SSSCA1 Sjoegren syndrome/scleroderma autoantigen 1 in Homo sapiens

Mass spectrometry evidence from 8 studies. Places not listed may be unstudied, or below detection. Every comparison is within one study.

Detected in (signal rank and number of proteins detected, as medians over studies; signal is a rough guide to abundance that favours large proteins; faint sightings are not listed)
- SQ20B cells [no. 680 of 3200 (1 study)]
- JSQ-3 cells [no. 710 of 3300 (1 study)]
- SCC61 cells [no. 1300 of 3300 (1 study)]
- HGEK-16 gingival keratinocytes [no. 1600 of 3100 (1 study)]
- HGEK-16 gingival keratinocytes (Homo sapiens with Aggregatibacter aphrophilus) [no. 1700 of 3300 (1 study)]
- HGEK-16 gingival keratinocytes (Homo sapiens with Aggregatibacter actinomycetemcomitans) [no. 1700 of 3300 (1 study)]
- HGEK-16 gingival keratinocytes (Homo sapiens with Aggregatibacter aphrophilus with Aggregatibacter actinomycetemcomitans) [no. 1800 of 3300 (1 study)]
- NALM-6 cells [no. 3200 of 8100 (1 study)]
- CHME3 cells [no. 2400 of 3800 (1 study)]

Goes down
- primary human brain microvascular endothelial cells expanded in culture; 100 µM paraquat (24 h) vs untreated: 2.5x (n=3)
- early-stage non-small cell lung cancer tumours; large cell neuroendocrine carcinoma vs adenocarcinoma: 1.3x (n=10)

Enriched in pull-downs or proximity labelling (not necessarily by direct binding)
- probe-labelling pull-downs from human HEK293 MSR cells; 1 uM Rabazi probe vs 1 uM rabeprazole without azide: 2.5x (n=3)

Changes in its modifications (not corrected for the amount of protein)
- K27 ubiquitination (diGly remnant on lysine) (E9PN57): human SH-SY5Y cells; CCNF knockout vs wild type: 2.4x lower (n=4)